Title: TM9SF2, Transmembrane 9 superfamily member in Equus caballus

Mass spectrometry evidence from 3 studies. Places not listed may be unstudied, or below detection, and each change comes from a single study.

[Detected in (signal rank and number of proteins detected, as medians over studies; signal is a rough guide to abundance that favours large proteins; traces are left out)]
• myofibroblasts [#1800 of 3200 (1 study)]
• common digital extensor tendon [#2000 of 3800 (1 study)]
• superficial digital flexor tendon [#2200 of 4600 (1 study)]
• deep digital flexor tendon [#2100 of 3900 (1 study)]
• articular cartilage [#1800 of 3000 (1 study)]